Arabidopsis thaliana UGT91B1 UDP-glycosyltransferase 91B1

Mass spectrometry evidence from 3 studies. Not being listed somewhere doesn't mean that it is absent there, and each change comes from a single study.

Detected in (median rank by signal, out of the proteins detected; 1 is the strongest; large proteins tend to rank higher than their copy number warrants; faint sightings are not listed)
- seed	no. 1900 of 7800 (1 study)
- dry seed	no. 1700 of 2800 (1 study)

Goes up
- seeds of Arabidopsis thaliana accession Cvi-0 | imbibed (48 h) vs after-ripened seeds, monosomal fraction | 1.7× (n=3)
- seeds of Arabidopsis thaliana accession Cvi-0 vs seeds of Arabidopsis thaliana accession Col-0 | Cvi-0 vs Col-0, imbibed seeds, monosomal fraction | 4× (n=3)
- seeds of Arabidopsis thaliana accession Cvi-0 vs seeds of Arabidopsis thaliana accession Col-0 | Cvi-0 vs Col-0, imbibed seeds, polysomal fraction | quantified only in Cvi IM poly (n=3)